Canis lupus Nucleoprotein TPR (TPR) [F6UV28]

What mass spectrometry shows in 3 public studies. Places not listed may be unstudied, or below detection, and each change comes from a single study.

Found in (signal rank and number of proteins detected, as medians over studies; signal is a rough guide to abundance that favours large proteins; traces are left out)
  endothelial colony-forming cells	no. 380 of 7200 (1 study)
  mammary tumor	no. 610 of 2000 (1 study)
  SI-6 cells (Canis lupus familiaris with Influenza A virus)	no. 780 of 1300 (1 study)
  MDCK cells (Canis lupus familiaris with Influenza A virus)	no. 810 of 1300 (1 study)